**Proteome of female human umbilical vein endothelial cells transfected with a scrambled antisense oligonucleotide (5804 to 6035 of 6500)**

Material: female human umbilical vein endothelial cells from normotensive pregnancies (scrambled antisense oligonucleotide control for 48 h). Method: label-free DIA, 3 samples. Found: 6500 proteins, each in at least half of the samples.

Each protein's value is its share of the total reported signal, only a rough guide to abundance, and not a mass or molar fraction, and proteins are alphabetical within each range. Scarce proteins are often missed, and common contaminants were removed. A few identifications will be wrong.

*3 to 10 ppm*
ABITRAM (Protein Abitram) [Q9NX38]; ACSL5 (Long-chain-fatty-acid--CoA ligase 5) [Q9ULC5]; ACTR6 (Actin-related protein 6) [Q9GZN1]; ACYP2 (Acylphosphatase-2) [P14621]; ALG13 (UDP-N-acetylglucosamine transferase subunit ALG13) [Q9NP73]; ALG9 (Alpha-1,2-mannosyltransferase ALG9) [Q9H6U8]; ALKBH7 (Alpha-ketoglutarate-dependent dioxygenase alkB homolog 7, mitochondrial) [Q9BT30]; ANKRD27 (Ankyrin repeat domain-containing protein 27) [Q96NW4]; AP4M1 (AP-4 complex subunit mu-1) [O00189]; APOBEC3F (DNA dC->dU-editing enzyme APOBEC-3F) [Q8IUX4]; APOO (MICOS complex subunit MIC26) [Q9BUR5]; APPBP2 (Amyloid protein-binding protein 2) [Q92624]; ARHGAP4 (Rho GTPase-activating protein 4) [P98171]; ARHGEF11 (Rho guanine nucleotide exchange factor 11) [O15085]; ARIH2 (E3 ubiquitin-protein ligase ARIH2) [O95376]; ARMCX1 (Armadillo repeat-containing X-linked protein 1) [Q9P291]; ARRDC1 (Arrestin domain-containing protein 1) [Q8N5I2]; ATF2 (Cyclic AMP-dependent transcription factor ATF-2) [P15336].
ATG13 (Autophagy-related protein 13) [O75143]; ATG4C (Cysteine protease ATG4C) [Q96DT6]; ATP11A (Phospholipid-transporting ATPase IH) [P98196]; ATXN7L3B (Ataxin-7-like protein 3B) [Q96GX2]; B4GALT3 (Beta-1,4-galactosyltransferase 3) [O60512]; BACE2 (Beta-secretase 2) [Q9Y5Z0]; BAD (Bcl2-associated agonist of cell death) [Q92934]; BCL7B (B-cell CLL/lymphoma 7 protein family member B) [Q9BQE9]; BOLA1 (BolA-like protein 1) [Q9Y3E2]; BRD2 (Bromodomain-containing protein 2) [P25440]; BTBD2 (BTB/POZ domain-containing protein 2) [Q9BX70]; C18orf21 (UPF0711 protein C18orf21) [Q32NC0]; C1GALT1C1 (C1GALT1-specific chaperone 1) [Q96EU7]; C2CD2 (C2 domain-containing protein 2) [Q9Y426]; C6orf120 (UPF0669 protein C6orf120) [Q7Z4R8]; CA8 (Carbonic anhydrase-related protein) [P35219]; CARD10 (Caspase recruitment domain-containing protein 10) [Q9BWT7]; CARD11 (Caspase recruitment domain-containing protein 11) [Q9BXL7].
CARNMT1 (Carnosine N-methyltransferase) [Q8N4J0]; CASTOR1 (Cytosolic arginine sensor for mTORC1 subunit 1) [Q8WTX7]; CBLL1 (E3 ubiquitin-protein ligase Hakai) [Q75N03]; CCNL2 (Cyclin-L2) [Q96S94]; CCNYL1 (Cyclin-Y-like protein 1) [Q8N7R7]; CD58 (Lymphocyte function-associated antigen 3) [P19256]; CDC25C (M-phase inducer phosphatase 3) [P30307]; CDC26 (Anaphase-promoting complex subunit CDC26) [Q8NHZ8]; CDK13 (Cyclin-dependent kinase 13) [Q14004]; CDS2 (Phosphatidate cytidylyltransferase 2) [O95674]; CENPK (Centromere protein K) [Q9BS16]; CEP41 (Centrosomal protein of 41 kDa) [Q9BYV8]; CEP55 (Centrosomal protein of 55 kDa) [Q53EZ4]; CHAF1A (Chromatin assembly factor 1 subunit A) [Q13111]; CINP (Cyclin-dependent kinase 2-interacting protein) [Q9BW66]; CLCN6 (H(+)/Cl(-) exchange transporter 6) [P51797]; COMMD7 (COMM domain-containing protein 7) [Q86VX2]; COQ6 (Ubiquinone biosynthesis monooxygenase COQ6, mitochondrial) [Q9Y2Z9].
CTBS (Di-N-acetylchitobiase) [Q01459]; CTNNAL1 (Alpha-catulin) [Q9UBT7]; CUEDC2 (CUE domain-containing protein 2) [Q9H467]; CXADR (Coxsackievirus and adenovirus receptor) [P78310]; DGKH (Diacylglycerol kinase eta) [Q86XP1]; DMAC2 (Distal membrane-arm assembly complex protein 2) [Q9NW81]; DNLZ (DNL-type zinc finger protein) [Q5SXM8]; DNMT3A (DNA (cytosine-5)-methyltransferase 3A) [Q9Y6K1]; DOP1B (Protein DOP1B) [Q9Y3R5]; DROSHA (Ribonuclease 3) [Q9NRR4]; DVL3 (Segment polarity protein dishevelled homolog DVL-3) [Q92997]; EBAG9 (Receptor-binding cancer antigen expressed on SiSo cells) [O00559]; ECSIT (Evolutionarily conserved signaling intermediate in Toll pathway, mitochondrial) [Q9BQ95]; ENPP1 (Ectonucleotide pyrophosphatase/phosphodiesterase family member 1) [P22413]; EPHX4 (Epoxide hydrolase 4) [Q8IUS5]; ERN1 (Serine/threonine-protein kinase/endoribonuclease IRE1) [O75460]; EZH2 (Histone-lysine N-methyltransferase EZH2) [Q15910]; FBN2 (Fibrillin-2) [P35556].
FBXO45 (F-box/SPRY domain-containing protein 1) [P0C2W1]; FBXW11 (F-box/WD repeat-containing protein 11) [Q9UKB1]; FLCN (Folliculin) [Q8NFG4]; FSAF1 (40S small subunit processome assembly factor 1) [Q8NDD1]; GALM (Galactose mutarotase) [Q96C23]; GDPGP1 (GDP-D-glucose phosphorylase 1) [Q6ZNW5]; GET1 (Guided entry of tail-anchored proteins factor 1) [O00258]; GFER (FAD-linked sulfhydryl oxidase ALR) [P55789]; GNAI1 (Guanine nucleotide-binding protein G(i) subunit alpha-1) [P63096]; GPAT3 (Glycerol-3-phosphate acyltransferase 3) [Q53EU6]; GPCPD1 (Glycerophosphocholine phosphodiesterase GPCPD1) [Q9NPB8]; GTPBP2 (GTP-binding protein 2) [Q9BX10]; HACE1 (E3 ubiquitin-protein ligase HACE1) [Q8IYU2]; HDAC6 (Protein deacetylase HDAC6) [Q9UBN7]; HDDC2 (5'-deoxynucleotidase HDDC2) [Q7Z4H3]; HINT3 (Adenosine 5'-monophosphoramidase HINT3) [Q9NQE9]; HIRA (Protein HIRA) [P54198]; HLA-F (HLA class I histocompatibility antigen, alpha chain F) [P30511].
HMGN4 (High mobility group nucleosome-binding domain-containing protein 4) [O00479]; HSPB6 (Heat shock protein beta-6) [O14558]; IFT122 (Intraflagellar transport protein 122 homolog) [Q9HBG6]; IFT172 (Intraflagellar transport protein 172 homolog) [Q9UG01]; INO80C (INO80 complex subunit C) [Q6PI98]; INO80E (INO80 complex subunit E) [Q8NBZ0]; INPP5A (Inositol polyphosphate-5-phosphatase A) [Q14642]; IREB2 (Iron-responsive element-binding protein 2) [P48200]; ITPKB (Inositol-trisphosphate 3-kinase B) [P27987]; ITPKC (Inositol-trisphosphate 3-kinase C) [Q96DU7]; KCTD15 (BTB/POZ domain-containing protein KCTD15) [Q96SI1]; KIAA1217 (Sickle tail protein homolog) [Q5T5P2]; KIF21A (Kinesin-like protein KIF21A) [Q7Z4S6]; KIF4A (Chromosome-associated kinesin KIF4A) [O95239]; KLHL11 (Kelch-like protein 11) [Q9NVR0]; KNSTRN (Small kinetochore-associated protein) [Q9Y448]; LDB2 (LIM domain-binding protein 2) [O43679]; LENG8 (Leukocyte receptor cluster member 8) [Q96PV6].
LIMD2 (LIM domain-containing protein 2) [Q9BT23]; MAP2K6 (Dual specificity mitogen-activated protein kinase kinase 6) [P52564]; MARF1 (Meiosis regulator and mRNA stability factor 1) [Q9Y4F3]; MASTL (Serine/threonine-protein kinase greatwall) [Q96GX5]; MAU2 (MAU2 chromatid cohesion factor homolog) [Q9Y6X3]; MBD1 (Methyl-CpG-binding domain protein 1) [Q9UIS9]; MCUB (Calcium uniporter regulatory subunit MCUb, mitochondrial) [Q9NWR8]; MED19 (Mediator of RNA polymerase II transcription subunit 19) [A0JLT2]; MED31 (Mediator of RNA polymerase II transcription subunit 31) [Q9Y3C7]; METTL14 (N(6)-adenosine-methyltransferase non-catalytic subunit METTL14) [Q9HCE5]; MGMT (Methylated-DNA--protein-cysteine methyltransferase) [P16455]; MON1B (Vacuolar fusion protein MON1 homolog B) [Q7L1V2]; MSH3 (DNA mismatch repair protein Msh3) [P20585]; MTERF3 (Transcription termination factor 3, mitochondrial) [Q96E29]; MTFMT (Methionyl-tRNA formyltransferase, mitochondrial) [Q96DP5]; MTFP1 (Mitochondrial fission process protein 1) [Q9UDX5]; N4BP1 (NEDD4-binding protein 1) [O75113]; NADK (NAD kinase) [O95544].
NCAPG2 (Condensin-2 complex subunit G2) [Q86XI2]; NFATC2 (Nuclear factor of activated T-cells, cytoplasmic 2) [Q13469]; NFKBIA (NF-kappa-B inhibitor alpha) [P25963]; NIPBL (Nipped-B-like protein) [Q6KC79]; NLRP2 (NACHT, LRR and PYD domains-containing protein 2) [Q9NX02]; NLRX1 (NLR family member X1) [Q86UT6]; NOL3 (Nucleolar protein 3) [O60936]; NRBF2 (Nuclear receptor-binding factor 2) [Q96F24]; NSUN6 (tRNA (cytosine(72)-C(5))-methyltransferase NSUN6) [Q8TEA1]; NT5C3B (7-methylguanosine phosphate-specific 5'-nucleotidase) [Q969T7]; NTHL1 (Endonuclease III-like protein 1) [P78549]; OSBPL7 (Oxysterol-binding protein-related protein 7) [Q9BZF2]; P2RX4 (P2X purinoceptor 4) [Q99571]; PAAT (ATPase PAAT) [Q9H8K7]; PDK1 ([Pyruvate dehydrogenase (acetyl-transferring)] kinase isozyme 1, mitochondrial) [Q15118]; PEG10 (Retrotransposon-derived protein PEG10) [Q86TG7]; PGS1 (CDP-diacylglycerol--glycerol-3-phosphate 3-phosphatidyltransferase, mitochondrial) [Q32NB8]; PHLDA1 (Pleckstrin homology-like domain family A member 1) [Q8WV24].
PJA2 (E3 ubiquitin-protein ligase Praja-2) [O43164]; PLEKHA3 (Pleckstrin homology domain-containing family A member 3) [Q9HB20]; PLEKHM2 (Pleckstrin homology domain-containing family M member 2) [Q8IWE5]; PMF1 (Polyamine-modulated factor 1) [Q6P1K2]; PMS1 (PMS1 protein homolog 1) [P54277]; POLG2 (DNA polymerase subunit gamma-2) [Q9UHN1]; POLR1H (DNA-directed RNA polymerase I subunit RPA12) [Q9P1U0]; POM121C (Nuclear envelope pore membrane protein POM 121C) [A8CG34]; PPHLN1 (Periphilin-1) [Q8NEY8]; PRAG1 (Inactive tyrosine-protein kinase PRAG1) [Q86YV5]; PRKRIP1 (PRKR-interacting protein 1) [Q9H875]; PRMT9 (Protein arginine N-methyltransferase 9) [Q6P2P2]; PROS1 (Vitamin K-dependent protein S) [P07225]; PTDSS2 (Phosphatidylserine synthase 2) [Q9BVG9]; PTGR2 (Prostaglandin reductase 2) [Q8N8N7]; PTPRG (Receptor-type tyrosine-protein phosphatase gamma) [P23470]; PTPRM (Receptor-type tyrosine-protein phosphatase mu) [P28827]; PXDC1 (PX domain-containing protein 1) [Q5TGL8].
RAMAC (RNA guanine-N7 methyltransferase activating subunit) [Q9BTL3]; RBMS3 (RNA-binding motif, single-stranded-interacting protein 3) [Q6XE24]; RCCD1 (RCC1 domain-containing protein 1) [A6NED2]; RDH13 (Retinol dehydrogenase 13) [Q8NBN7]; REL (Proto-oncogene c-Rel) [Q04864]; RNASEH1 (Ribonuclease H1) [O60930]; RNASET2 (Ribonuclease T2) [O00584]; RNF121 (E3 ubiquitin ligase RNF121) [Q9H920]; RP9 (Retinitis pigmentosa 9 protein) [Q8TA86]; SCNM1 (Sodium channel modifier 1) [Q9BWG6]; SDHD (Succinate dehydrogenase [ubiquinone] cytochrome b small subunit, mitochondrial) [O14521]; SDR39U1 (Epimerase family protein SDR39U1) [Q9NRG7]; SELENOK (Selenoprotein K) [Q9Y6D0]; SELENOS (Selenoprotein S) [Q9BQE4]; SEPTIN5 (Septin-5) [Q99719]; SH3BP2 (SH3 domain-binding protein 2) [P78314]; SH3TC1 (SH3 domain and tetratricopeptide repeat-containing protein 1) [Q8TE82]; SIRT6 (NAD-dependent protein deacylase sirtuin-6) [Q8N6T7].
SLC15A3 (Solute carrier family 15 member 3) [Q8IY34]; SLC19A1 (Reduced folate transporter) [P41440]; SLC27A1 (Long-chain fatty acid transport protein 1) [Q6PCB7]; SLC30A9 (Proton-coupled zinc antiporter SLC30A9, mitochondrial) [Q6PML9]; SLC35B3 (Adenosine 3'-phospho 5'-phosphosulfate transporter 2) [Q9H1N7]; SMAD1 (Mothers against decapentaplegic homolog 1) [Q15797]; SMARCAL1 (SWI/SNF-related matrix-associated actin-dependent regulator of chromatin subfamily A-like protein 1) [Q9NZC9]; SPEN (Msx2-interacting protein) [Q96T58]; SPPL2B (Signal peptide peptidase-like 2B) [Q8TCT7]; SRPX2 (Sushi repeat-containing protein SRPX2) [O60687]; STIM2 (Stromal interaction molecule 2) [Q9P246]; STK26 (Serine/threonine-protein kinase 26) [Q9P289]; STYX (Serine/threonine/tyrosine-interacting protein) [Q8WUJ0]; SYNE2 (Nesprin-2) [Q8WXH0]; TAF1 (Transcription initiation factor TFIID subunit 1) [P21675]; TAF6L (TAF6-like RNA polymerase II p300/CBP-associated factor-associated factor 65 kDa subunit 6L) [Q9Y6J9]; TANGO2 (Transport and Golgi organization protein 2 homolog) [Q6ICL3]; TAX1BP1 (Tax1-binding protein 1) [Q86VP1].
TBC1D8 (TBC1 domain family member 8) [O95759]; TCF12 (Transcription factor 12) [Q99081]; TCF4 (Transcription factor 4) [P15884]; TERF2 (Telomeric repeat-binding factor 2) [Q15554]; THAP11 (THAP domain-containing protein 11) [Q96EK4]; TIMM10B (Mitochondrial import inner membrane translocase subunit Tim10 B) [Q9Y5J6]; TIMM21 (Mitochondrial import inner membrane translocase subunit Tim21) [Q9BVV7]; TLK1 (Serine/threonine-protein kinase tousled-like 1) [Q9UKI8]; TMEM132A (Transmembrane protein 132A) [Q24JP5]; TMEM237 (Transmembrane protein 237) [Q96Q45]; TMEM63A (Mechanosensitive cation channel TMEM63A) [O94886]; TMEM65 (Transmembrane protein 65) [Q6PI78]; TNRC6B (Trinucleotide repeat-containing gene 6B protein) [Q9UPQ9]; TPX2 (Targeting protein for Xklp2) [Q9ULW0]; TRAPPC6A (Trafficking protein particle complex subunit 6A) [O75865]; TRIM59 (Tripartite motif-containing protein 59) [Q8IWR1]; TRNAU1AP (tRNA selenocysteine 1-associated protein 1) [Q9NX07]; TRPC4AP (Short transient receptor potential channel 4-associated protein) [Q8TEL6].
TSEN15 (tRNA-splicing endonuclease subunit Sen15) [Q8WW01]; TXLNG (Gamma-taxilin) [Q9NUQ3]; UBASH3B (Ubiquitin-associated and SH3 domain-containing protein B) [Q8TF42]; UCKL1 (Uridine-cytidine kinase-like 1) [Q9NWZ5]; UNC13B (Protein unc-13 homolog B) [O14795]; URM1 (Ubiquitin-related modifier 1) [Q9BTM9]; VMP1 (Vacuole membrane protein 1) [Q96GC9]; WIPI1 (WD repeat domain phosphoinositide-interacting protein 1) [Q5MNZ9]; WRN (Bifunctional 3'-5' exonuclease/ATP-dependent helicase WRN) [Q14191]; WWC3 (Protein WWC3) [Q9ULE0]; XAF1 (XIAP-associated factor 1) [Q6GPH4]; XPA (DNA repair protein complementing XP-A cells) [P23025]; YPEL5 (Protein yippee-like 5) [P62699]; ZEB1 (Zinc finger E-box-binding homeobox 1) [P37275]; ZGPAT (Zinc finger CCCH-type with G patch domain-containing protein) [Q8N5A5]; ZNF384 (Zinc finger protein 384) [Q8TF68].